Title: Proteome of Arabidopsis thaliana embryos at the 2/4-cell stage (1 to 269 of 1885)

Embryos at the two- to four-cell stage were isolated from developing Arabidopsis thaliana seeds, and their proteins were measured by label-free nanoscale mass spectrometry suited to very small samples. At this point the embryo proper has completed only its first divisions after the zygote, and it is attached to a suspensor that links it to the maternal seed tissues.

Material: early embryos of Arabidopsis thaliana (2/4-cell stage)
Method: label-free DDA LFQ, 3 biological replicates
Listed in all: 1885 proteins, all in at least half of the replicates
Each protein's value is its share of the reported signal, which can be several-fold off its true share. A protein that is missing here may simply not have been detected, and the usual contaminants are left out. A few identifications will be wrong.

At1g07920, Elongation factor 1-alpha [AT1G07920]  55000 ppm
GAPC1, Glyceraldehyde-3-phosphate dehydrogenase GAPC1, cytosolic [P25858]  29000 ppm
RPL4A, Large ribosomal subunit protein uL4z [Q9SF40]  23000 ppm
HSP70-1, Heat shock 70 kDa protein 1 [P22953]  20000 ppm
ARP1, Large ribosomal subunit protein uL3z [P17094]  20000 ppm
RPL8A, Large ribosomal subunit protein uL2z [P46286]  19000 ppm
LOS1, Elongation factor 2 [Q9ASR1]  18000 ppm
FBA8, Fructose-bisphosphate aldolase 8, cytosolic [Q9LF98]  13000 ppm
RPS2B, Small ribosomal subunit protein uS5y/uS5u/uS5v [Q93VB8]  11000 ppm
RPS9B, Small ribosomal subunit protein uS4z [Q9LXG1]  11000 ppm
RPL15A, Large ribosomal subunit protein eL15z [O23515]  8300 ppm
RPL32A, Large ribosomal subunit protein eL32z [P49211]  8100 ppm
RPSaA, Small ribosomal subunit protein uS2z [Q08682]  7500 ppm
RPS6B, Small ribosomal subunit protein eS6y [P51430]  7500 ppm
At5g08690, ATP synthase subunit beta-2, mitochondrial [P83484]  7300 ppm
MS1, 5-methyltetrahydropteroyltriglutamate--homocysteine methyltransferase 1 [O50008]  7200 ppm
RPL12B, Large ribosomal subunit protein uL11y [Q9LFH5]  7100 ppm
RPL9B, Large ribosomal subunit protein uL6z/uL6y [P49209]  7000 ppm
RPS20A, Small ribosomal subunit protein uS10z/uS10x [P49200]  6600 ppm
4CL4, 4-coumarate--CoA ligase 4 [Q9LU36]  6500 ppm
RPL27AC, Large ribosomal subunit protein uL15x [P49637]  6500 ppm
At1g07660, Histone H4 [P59259]  5900 ppm
RPL18C, Large ribosomal subunit protein eL18x [Q940B0]  5900 ppm
CPN60B2, Chaperonin 60 subunit beta 2, chloroplastic [Q9LJE4]  5700 ppm
RBG7, Glycine-rich RNA-binding protein 7 [Q03250]  5400 ppm
rbcL, Ribulose bisphosphate carboxylase large chain [O03042]  5100 ppm
RPL7B, Large ribosomal subunit protein uL30y [P60040]  5100 ppm
CPN60A1, Chaperonin 60 subunit alpha 1, chloroplastic [P21238]  5000 ppm
RPS5A, Small ribosomal subunit protein uS7z [Q9ZUT9]  4500 ppm
HSP90-2, Heat shock protein 90-2 [P55737]  4500 ppm
RPS4D, Small ribosomal subunit protein eS4x [Q8VYK6]  4500 ppm
RPS16C, Small ribosomal subunit protein uS9x [Q42340]  4400 ppm
RACK1A, Small ribosomal subunit protein RACK1z [O24456]  4300 ppm
At2g07698, ATP synthase subunit alpha, mitochondrial [AT2G07698]  4200 ppm
TUBA6, Tubulin alpha-6 chain [P29511]  4000 ppm
RPL17A, Large ribosomal subunit protein uL22z [Q93VI3]  3900 ppm
RPS27AB, Ubiquitin-ribosomal protein eS31y fusion protein [P59232]  3800 ppm
RPS8A, Small ribosomal subunit protein eS8z [Q93VG5]  3700 ppm
RPL7AA, Large ribosomal subunit protein eL8z [P49692]  3700 ppm
RPP0B, Large ribosomal subunit protein uL10y [Q42112]  3700 ppm
RPL6C, Large ribosomal subunit protein eL6x [Q9C9C5]  3600 ppm
RPL11B, Large ribosomal subunit protein uL5y/uL5x/uL5w [P42794]  3400 ppm
RPS3C, Small ribosomal subunit protein uS3x [Q9FJA6]  3300 ppm
RPL22B, Large ribosomal subunit protein eL22z [Q9M9W1]  3200 ppm
RPS18A, Small ribosomal subunit protein uS13z/uS13y/uS13x [P34788]  3000 ppm
RPL13B, Large ribosomal subunit protein eL13z [P41127]  3000 ppm
RPS17B, Small ribosomal subunit protein eS17y [Q9SJ36]  3000 ppm
RPL13AB, Large ribosomal subunit protein uL13y [Q9LRX8]  2900 ppm
RPL26A, Large ribosomal subunit protein uL24z [P51414]  2900 ppm
RPL5A, Large ribosomal subunit protein uL18z [Q8LBI1]  2900 ppm
RPS13B, Small ribosomal subunit protein uS15y [P59224]  2600 ppm
RPL19A, Large ribosomal subunit protein eL19x [Q9SRX2]  2600 ppm
RPS11A, Small ribosomal subunit protein uS17z [P16181]  2600 ppm
CICDH, Cytosolic isocitrate dehydrogenase [NADP] [Q9SRZ6]  2500 ppm
RPL4D, Large ribosomal subunit protein uL4y [P49691]  2500 ppm
RPS3AB, Small ribosomal subunit protein eS1y [Q42262]  2400 ppm
RPL23AB, Large ribosomal subunit protein uL23y [Q9M3C3]  2400 ppm
RPL10A, Large ribosomal subunit protein uL16z [Q93VT9]  2300 ppm
RPL18AB, Large ribosomal subunit protein eL20y [P51418]  2300 ppm
MDH1, Malate dehydrogenase 1, cytoplasmic [P93819]  2200 ppm
RPL28A, Large ribosomal subunit protein eL28z [O82204]  2200 ppm
BIP1, Heat shock 70 kDa protein BIP1 [Q9LKR3]  2100 ppm
AT5G62690.1  2100 ppm
AAC1, ADP,ATP carrier protein 1, mitochondrial [P31167]  2100 ppm
RPL35A, Large ribosomal subunit protein uL29z [Q9SF53]  2100 ppm
CRT1, Calreticulin-1 [O04151]  2000 ppm
RPS29A, Small ribosomal subunit protein uS14z/uS14y/uS14x [Q680P8]  2000 ppm
RPS12C, Small ribosomal subunit protein eS12y [Q9SKZ3]  2000 ppm
RPL10AB, Large ribosomal subunit protein uL1y [P59230]  2000 ppm
BGLU18, Beta-D-glucopyranosyl abscisate beta-glucosidase [Q9SE50]  1900 ppm
At1g30230, Elongation factor 1-delta 1 [P48006]  1800 ppm
METK3, S-adenosylmethionine synthase 3 [Q9SJL8]  1700 ppm
EIF4A1, Eukaryotic initiation factor 4A-1 [P41376]  1600 ppm
ENO2, Bifunctional enolase 2/transcriptional activator [P25696]  1600 ppm
RPS23B, Small ribosomal subunit protein uS12y [P49201]  1600 ppm
RPS25B, Small ribosomal subunit protein eS25y [Q9SIK2]  1600 ppm
FIB2, rRNA 2'-O-methyltransferase fibrillarin 2 [Q94AH9]  1600 ppm
At1g05840, Eukaryotic aspartyl protease family protein [AT1G05840]  1600 ppm
At5g35180, ENHANCED DISEASE RESISTANCE protein (DUF1336) [AT5G35180]  1400 ppm
RPS19C, Small ribosomal subunit protein eS19x [Q9FNP8]  1400 ppm
CPN60, Chaperonin CPN60, mitochondrial [P29197]  1300 ppm
RPL23A, Large ribosomal subunit protein uL14x/uL14z/uL14y [P49690]  1300 ppm
ELF5A-2, Eukaryotic translation initiation factor 5A-2 [Q93VP3]  1200 ppm
F-ATMBP, Myrosinase-binding protein 2 [Q9SAV1]  1200 ppm
At5g19510, Elongation factor 1-beta 2 [Q9SCX3]  1200 ppm
CPN10, 10 kDa chaperonin, mitochondrial [P34893]  1200 ppm
SAHH1, Adenosylhomocysteinase 1 [O23255]  1200 ppm
At1g52740, Probable histone H2A variant 3 [Q9C944]  1100 ppm
GRF5, 14-3-3-like protein GF14 upsilon [P42645]  1100 ppm
RPL37AC, Large ribosomal subunit protein eL43y [Q8RXU5]  1100 ppm
GRV2, DnaJ homolog subfamily C GRV2 [F4IVL6]  1100 ppm
RPL13AA, Large ribosomal subunit protein uL13z [Q9SFU1]  1100 ppm
RPL14B, Large ribosomal subunit protein eL14y [Q9T043]  1100 ppm
RPL34B, Large ribosomal subunit protein eL34y [Q9FE65]  1000 ppm
SCPL20, Serine carboxypeptidase-like 20 [Q8L7B2]  1000 ppm
RPS14B, Small ribosomal subunit protein uS11y [Q9CAX6]  1000 ppm
At1g27690, (thale cress) hypothetical protein [AT1G27690]  1000 ppm
RPS6A, Small ribosomal subunit protein eS6z [O48549]  1000 ppm
LHCB1.3, Chlorophyll a-b binding protein 1, chloroplastic [P04778]  1000 ppm
HSP70-9, Heat shock 70 kDa protein 9, mitochondrial [Q8GUM2]  1000 ppm
CDC48A, Cell division control protein 48 homolog A [P54609]  970 ppm
RPS26C, Small ribosomal subunit protein eS26x [Q9LYK9]  970 ppm
PAC1, Proteasome subunit alpha type-4-A [O81148]  960 ppm
RPS10C, Small ribosomal subunit protein eS10x [Q9LTF2]  960 ppm
EBP1, ERBB-3 BINDING PROTEIN 1 [Q96327]  930 ppm
RPL35AD, Large ribosomal subunit protein eL33x [P51422]  930 ppm
At1g57720, Probable elongation factor 1-gamma 2 [Q9FVT2]  880 ppm
RPL7AB, Large ribosomal subunit protein eL8y [Q9LZH9]  860 ppm
CCT3, T-complex protein 1 subunit gamma [Q84WV1]  840 ppm
RPL30C, Large ribosomal subunit protein eL30x [Q9LSA3]  780 ppm
At5g22880, Histone H2B.10 [Q9FFC0]  770 ppm
ACT7, Actin-7 [P53492]  760 ppm
At2g39080, Uncharacterized protein At2g39080 [AT2G39080]  750 ppm
RPL37C, Large ribosomal subunit protein eL37x [Q8LEM8]  740 ppm
XRN2, 5'-3' exoribonuclease 2 [Q9FQ02]  740 ppm
RPS3AA, Small ribosomal subunit protein eS1z [Q9CAV0]  740 ppm
CYP18-4, Peptidyl-prolyl cis-trans isomerase CYP18-4 [Q42406]  700 ppm
AVP1, Pyrophosphate-energized vacuolar membrane proton pump 1 [P31414]  700 ppm
PBA1, Proteasome subunit beta type-6 [Q8LD27]  700 ppm
RPL21E, Large ribosomal subunit protein eL21x/eL21w [Q9FDZ9]  690 ppm
At2g28790, Pathogenesis-related thaumatin superfamily protein [AT2G28790]  680 ppm
APX3, L-ascorbate peroxidase 3 [Q42564]  660 ppm
RPL28C, Large ribosomal subunit protein eL28y [Q9M0E2]  660 ppm
RPS10B, Small ribosomal subunit protein eS10y [Q9FFS8]  630 ppm
RPT4B, 26S proteasome regulatory subunit S10B homolog B [Q9MAK9]  630 ppm
CCT6A, T-complex protein 1 subunit zeta 1 [Q9M888]  610 ppm
AHA1, ATPase 1, plasma membrane-type [P20649]  600 ppm
RPS2C, Small ribosomal subunit protein uS5x [P49688]  570 ppm
RAN1, GTP-binding nuclear protein Ran-1 [P41916]  570 ppm
NUCL1, Nucleolin 1 [Q9FVQ1]  570 ppm
RPL8C, Large ribosomal subunit protein uL2x [Q42064]  570 ppm
RPS3A, Small ribosomal subunit protein uS3z [Q9SIP7]  570 ppm
CCT7, T-complex protein 1 subunit eta [Q9SF16]  560 ppm
At1g52780, RING-type E3 ubiquitin transferase [AT1G52780]  560 ppm
RPS24A, Small ribosomal subunit protein eS24z [Q9SS17]  550 ppm
SHM4, Serine hydroxymethyltransferase 4 [O23254]  550 ppm
LSM5, Sm-like protein LSM5 [Q9FKB0]  550 ppm
AAE2, Isovalerate--CoA ligase AAE2 [Q9SEY5]  540 ppm
CRT2, Calreticulin-2 [Q38858]  540 ppm
HSP90-7, Endoplasmin homolog [Q9STX5]  540 ppm
RPL27C, Large ribosomal subunit protein eL27x [P51419]  540 ppm
RGGC, RGG repeats nuclear RNA binding protein C [Q9LVT8]  520 ppm
At5g48970, Mitochondrial thiamine diphosphate carrier 2 [Q9FI73]  520 ppm
RPS24B, Small ribosomal subunit protein eS24y [Q8LC83]  510 ppm
FBA3, Fructose-bisphosphate aldolase 3, chloroplastic [Q9ZU52]  490 ppm
HDT1, Histone deacetylase HDT1 [Q9FVE6]  490 ppm
UGD2, UDP-glucose 6-dehydrogenase 2 [Q9LIA8]  490 ppm
TIF3I1, Eukaryotic translation initiation factor 3 subunit I [Q38884]  480 ppm
RPS15AD, Small ribosomal subunit protein uS8x [Q9LX88]  470 ppm
PDIL1-1, Protein disulfide isomerase-like 1-1 [Q9XI01]  470 ppm
At1g04900, Protein arginine methyltransferase NDUFAF7 [AT1G04900]  470 ppm
RPN1A, 26S proteasome non-ATPase regulatory subunit 2 homolog A [Q9SIV2]  460 ppm
IVD, Isovaleryl-CoA dehydrogenase, mitochondrial [Q9SWG0]  450 ppm
RPL24B, Large ribosomal subunit protein eL24y [P38666]  450 ppm
RPL32B, Large ribosomal subunit protein eL32y [Q9FHG2]  440 ppm
At1g30630, Coatomer subunit epsilon-1 [Q9SA78]  430 ppm
ZDP, Polynucleotide 3'-phosphatase ZDP [Q84JE8]  430 ppm
RD21B, Probable cysteine protease RD21B [Q9FMH8]  430 ppm
At2g27730, Uncharacterized protein At2g27730, mitochondrial [Q9ZUX4]  430 ppm
RPL13D, Large ribosomal subunit protein eL13x [Q9FF90]  420 ppm
PBF1, Proteasome subunit beta type-1 [P42742]  410 ppm
HSP90-5, Heat shock protein 90-5, chloroplastic [Q9SIF2]  410 ppm
FBA2, Fructose-bisphosphate aldolase 2, chloroplastic [Q944G9]  400 ppm
CCT2, T-complex protein 1 subunit beta [Q940P8]  400 ppm
At1g54690, Probable histone H2AXb [Q9S9K7]  390 ppm
PDIL1-2, Protein disulfide isomerase-like 1-2 [Q9SRG3]  390 ppm
PAE1, Proteasome subunit alpha type-5-A [O81149]  390 ppm
PAG1, Proteasome subunit alpha type-3 [O23715]  380 ppm
RRP6L2, Protein RRP6-like 2 [A9LLI7]  370 ppm
PSBO1, Oxygen-evolving enhancer protein 1-1, chloroplastic [P23321]  370 ppm
RPL7C, Large ribosomal subunit protein uL30x [P60039]  370 ppm
RSZ22, Serine/arginine-rich splicing factor RSZ22 [O81126]  360 ppm
At5g20950, Beta-D-glucan exohydrolase-like protein [AT5G20950]  360 ppm
AT1G20220.1  360 ppm
At5g56730, Zinc protease PQQL-like [Q9FJT9]  360 ppm
CCT4, T-complex protein 1 subunit delta [Q9LV21]  350 ppm
CTIMC, Triosephosphate isomerase, cytosolic [P48491]  350 ppm
RPP8L4, Probable disease resistance RPP8-like protein 4 [Q9FJK8]  350 ppm
At4g04940, Transducin family protein / WD-40 repeat family protein [AT4G04940]  350 ppm
RPL31C, Large ribosomal subunit protein eL31x [P51420]  340 ppm
CPN20, 20 kDa chaperonin, chloroplastic [O65282]  340 ppm
RPN5A, 26S proteasome non-ATPase regulatory subunit 12 homolog A [Q9FIB6]  340 ppm
RPS7A, Small ribosomal subunit protein eS7z [Q9C514]  330 ppm
VHA-A, V-type proton ATPase catalytic subunit A [O23654]  330 ppm
PBE1, Proteasome subunit beta type-5-A [O23717]  320 ppm
APUM4, Pumilio homolog 4 [Q9SS47]  310 ppm
RPL10C, Large ribosomal subunit protein uL16x [Q93W22]  310 ppm
RPL36C, Large ribosomal subunit protein eL36x [Q9LZ57]  310 ppm
MOM1, Helicase protein MOM1 [Q9M658]  310 ppm
RPS30A, Small ribosomal subunit protein eS30z/eS30y/eS30x [P49689]  310 ppm
At5g48480, Uncharacterized protein At5g48480 [Q9LV66]  310 ppm
RPP2B, Large ribosomal subunit protein P2y [Q9SLF7]  310 ppm
TIF3A1, Eukaryotic translation initiation factor 3 subunit A [Q9LD55]  300 ppm
CYP19-3, Peptidyl-prolyl cis-trans isomerase CYP19-3 [Q38867]  300 ppm
PAA1, Proteasome subunit alpha type-6-A [O81146]  300 ppm
RPL19C, Large ribosomal subunit protein eL19y [P49693]  300 ppm
CCT8, T-complex protein 1 subunit theta [Q94K05]  300 ppm
XYLA, Xylose isomerase [Q9FKK7]  300 ppm
ABCI19, ABC transporter I family member 19 [Q3EDJ0]  300 ppm
At2g29210, Putative proline-rich protein [AT2G29210]  300 ppm
RPS27D, Small ribosomal subunit protein eS27w [Q8L953]  300 ppm
PHOS32, Universal stress protein PHOS32 [Q8VYN9]  290 ppm
RPL36AA, Large ribosomal subunit protein eL42z/eL42y [O23290]  290 ppm
CCT1, T-complex protein 1 subunit alpha [P28769]  290 ppm
At1g56110, Nucleolar protein 56 [AT1G56110]  290 ppm
CHC2, Clathrin heavy chain 2 [Q0WLB5]  290 ppm
CYP20-1, Peptidyl-prolyl cis-trans isomerase CYP20-1 [Q9SP02]  280 ppm
ATJ3, Chaperone protein dnaJ 3 [Q94AW8]  280 ppm
PGDH1, D-3-phosphoglycerate dehydrogenase 1, chloroplastic [O49485]  280 ppm
RPS11C, Small ribosomal subunit protein uS17x [P42733]  280 ppm
TUFA, Elongation factor Tu, mitochondrial [Q9ZT91]  280 ppm
HSP70-10, Heat shock 70 kDa protein 10, mitochondrial [Q9LDZ0]  280 ppm
RPL35B, Large ribosomal subunit protein uL29y [O80626]  270 ppm
GILT, Gamma-interferon-responsive lysosomal thiol protein [Q9SV73]  270 ppm
AHASS1, Acetolactate synthase small subunit 1, chloroplastic [Q93YZ7]  270 ppm
RPT1A, 26S proteasome regulatory subunit 7 homolog A [Q9SSB5]  270 ppm
PHB3, Prohibitin-3, mitochondrial [O04331]  270 ppm
PFP-ALPHA2, Pyrophosphate--fructose 6-phosphate 1-phosphotransferase subunit alpha 2 [Q9C9K3]  270 ppm
NDK1, Nucleoside diphosphate kinase 1 [P39207]  260 ppm
PAB8, Polyadenylate-binding protein 8 [Q9FXA2]  260 ppm
PBG1, Proteasome subunit beta type-4 [Q7DLR9]  260 ppm
TSA1, TSK-associating protein 1 [F4ICX9]  260 ppm
CUL1, Cullin-1 [Q94AH6]  250 ppm
RPL22C, Large ribosomal subunit protein eL22y [Q9FE58]  250 ppm
At3g52300, ATP synthase subunit d, mitochondrial [Q9FT52]  250 ppm
At1g67680, Signal recognition particle subunit SRP72 [AT1G67680]  250 ppm
IMPA1, Importin subunit alpha-1 [Q96321]  250 ppm
At5g27670, Probable histone H2A.5 [Q94F49]  250 ppm
AGO5, Protein argonaute 5 [Q9SJK3]  250 ppm
ALDH10A8, Aminoaldehyde dehydrogenase ALDH10A8, chloroplastic [Q9S795]  250 ppm
RPT5A, 26S proteasome regulatory subunit 6A homolog A [Q9SEI2]  250 ppm
HSP70-14, Heat shock 70 kDa protein 14 [Q9S7C0]  250 ppm
GRF10, 14-3-3-like protein GF14 epsilon [P48347]  250 ppm
Mge2, GrpE protein homolog 2, mitochondrial [Q8LB47]  240 ppm
RBG2, Glycine-rich RNA-binding protein 2, mitochondrial [Q9SVM8]  240 ppm
At1g33040, Nascent polypeptide-associated complex subunit alpha-like protein 5 [Q8LGC6]  240 ppm
PAF1, Proteasome subunit alpha type-1-A [P34066]  240 ppm
ABC1K7, Protein ACTIVITY OF BC1 COMPLEX KINASE 7, chloroplastic [B9DGY1]  240 ppm
At1g76810, Translation initiation factor IF-2 like protein [AT1G76810]  240 ppm
atpA, ATP synthase subunit alpha, chloroplastic [P56757]  240 ppm
At1g24360, 3-oxoacyl-[acyl-carrier-protein] reductase, chloroplastic [P33207]  240 ppm
RPL6A, Large ribosomal subunit protein eL6z [Q9FZ76]  240 ppm
SNX2A, Sorting nexin 2A [Q8L5Z7]  240 ppm
HOP1, Hsp70-Hsp90 organizing protein 1 [Q9LNB6]  240 ppm
DIM, Delta(24)-sterol reductase [Q39085]  240 ppm
TIF3H1, Eukaryotic translation initiation factor 3 subunit H [Q9C5Z2]  230 ppm
RPS7C, Small ribosomal subunit protein eS7x [Q8LD03]  230 ppm
TOM40-1, Mitochondrial import receptor subunit TOM40-1 [Q9LHE5]  230 ppm
PIN1, Auxin efflux carrier component 1 [Q9C6B8]  230 ppm
ABI1, Protein phosphatase 2C 56 [P49597]  220 ppm
At1g27090, (thale cress) hypothetical protein [AT1G27090]  220 ppm
SDH1-1, Succinate dehydrogenase [ubiquinone] flavoprotein subunit 1, mitochondrial [O82663]  220 ppm
At3g62530, Uncharacterized protein At3g62530 [AT3G62530]  220 ppm
ERD14, Dehydrin ERD14 [P42763]  220 ppm
RPS15D, Small ribosomal subunit protein uS19x [Q9FY64]  220 ppm
CYTB5-E, Cytochrome b5 isoform E [Q42342]  220 ppm
HDT3, Histone deacetylase HDT3 [Q9LZR5]  220 ppm
At3g05600, soluble epoxide hydrolase [AT3G05600]  220 ppm
PDIL1-4, Protein disulfide isomerase-like 1-4 [Q9FF55]  210 ppm
NAP1;1, Nucleosome assembly protein 1;1 [Q9SZI2]  210 ppm
NIFS1, Cysteine desulfurase, mitochondrial [O49543]  210 ppm
BXL3, Beta-D-xylosidase 3 [Q9LXD6]  210 ppm
CNX1, Calnexin homolog 1 [P29402]  210 ppm
CAC3, Acetyl-coenzyme A carboxylase carboxyl transferase subunit alpha, chloroplastic [Q9LD43]  210 ppm
PDX13, Pyridoxal 5'-phosphate synthase subunit PDX1.3 [Q8L940]  210 ppm
HSP70-2, Heat shock 70 kDa protein 2 [P22954]  210 ppm
RPN7, 26S proteasome non-ATPase regulatory subunit 6 homolog [Q93Y35]  210 ppm
RPL38A, Large ribosomal subunit protein eL38z/eL38y [O22860]  210 ppm
At3g13860, Chaperonin CPN60-like 2, mitochondrial [Q93ZM7]  210 ppm

The most abundant proteins are dominated by the translation machinery: ribosomal proteins of both subunits, elongation factor 1-alpha and elongation factor 2. Glycolytic enzymes (cytosolic GAPDH GAPC1 and aldolase FBA8), HSP70 and HSP90 chaperones, and mitochondrial ATP synthase subunits are also prominent. Plastid proteins such as Rubisco large chain and chaperonin 60 are also present. Because the embryos are isolated from seeds, traces of suspensor or surrounding seed tissue may contribute.